## Mus musculus Lyzl1, Lysozyme-like protein 1 [Q9CPX3]

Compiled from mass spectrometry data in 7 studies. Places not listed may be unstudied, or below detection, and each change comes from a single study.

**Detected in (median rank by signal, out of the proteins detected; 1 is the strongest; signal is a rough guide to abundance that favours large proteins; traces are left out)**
sperm	rank 160 of 4200 (3 studies, 110 to 910)
round spermatids	rank 1300 of 5200 (1 study)
testis	rank 2800 of 6800 (2 studies, 2600 to 2900)

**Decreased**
Mov10l1 conditional knockout vs littermate control [testes of adult mice]: 16-fold (n=5)
NHWD870 (4 mg/kg, 3 weeks) vs untreated [testis of six-week-old male C57 mice]: 1.4-fold (n=3)